Type-1 mutarotase (SAOUHSC_02614) in Staphylococcus aureus

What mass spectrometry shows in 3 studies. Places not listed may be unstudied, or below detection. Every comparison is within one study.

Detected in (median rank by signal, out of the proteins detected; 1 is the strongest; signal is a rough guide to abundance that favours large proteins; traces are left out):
  cultured cells  no. 870 of 1400 (2 studies, 690 to 1000)

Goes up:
  monensin-resistant mutant 2 vs susceptible parent strain — Staphylococcus aureus USA300 JE2 strains grown in Mueller-Hinton broth — 1.3x (n=2)
  monensin-resistant mutant 3 vs susceptible parent strain — Staphylococcus aureus USA300 JE2 strains grown in Mueller-Hinton broth — 1.6x (n=2)